Uncharacterized protein (SEC24B) in Gallus gallus [A0A1D5PXG5]

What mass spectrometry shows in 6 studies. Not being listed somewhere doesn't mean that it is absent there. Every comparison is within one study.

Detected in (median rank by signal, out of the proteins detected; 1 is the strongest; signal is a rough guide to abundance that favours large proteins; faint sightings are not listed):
* brain	rank 2200 of 6300 (1 study)
* bursa of Fabricius (Gallus gallus with Reticuloendotheliosis virus)	rank 2400 of 5600 (1 study)
* liver	rank 2800 of 5300 (1 study)
* DT40 cells	rank 3000 of 6100 (1 study)

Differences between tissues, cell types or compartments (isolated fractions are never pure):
* Gallus gallus embryo cells | migrasomes (collagen) vs cell body | 1.7x lower (n=3)
* Gallus gallus embryo cells | migrasomes (trypsin) vs cell body | 1.7x lower (n=2)

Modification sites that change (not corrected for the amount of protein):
* S374 phosphorylation (A0A1D5PXG5): chicken embryos (blastoderm) | 4 h incubation at 37.8 °C vs diapause | 1.5x higher (n=3)